# Mus musculus HBB1 – Hemoglobin beta chain subunit

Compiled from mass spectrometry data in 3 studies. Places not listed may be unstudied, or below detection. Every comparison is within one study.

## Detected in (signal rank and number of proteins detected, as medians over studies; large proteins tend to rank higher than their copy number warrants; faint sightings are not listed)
adipose tissue	no. 2900 of 6500 (1 study)
brain	no. 5300 of 7600 (1 study)
thalamus	no. 5700 of 8800 (1 study)